Pseudomonas putida PP_3096, Type VI secretion system baseplate subunit TssG [Q88IA3]

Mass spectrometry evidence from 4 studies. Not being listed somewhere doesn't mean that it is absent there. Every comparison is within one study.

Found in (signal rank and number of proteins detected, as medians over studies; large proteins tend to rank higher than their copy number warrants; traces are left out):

cultured cells	#1100 of 1900 (3 studies, 820 to 1100)

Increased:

24 h vs 8 h in deepwell plates — Pseudomonas putida KT2440 engineered strain 2595 — 2.6× (n=3)
24 h vs 8 h in tubes — Pseudomonas putida KT2440 engineered strain 2595 — 2.1× (n=3)

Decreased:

gacA E197K and fabB L77P double mutant vs parental strain, both grown in 100 mM acetate — genome-reduced Pseudomonas putida KT2440 SEM1.4 cells grown on acetate minimal medium — quantified only in Parental (n=4)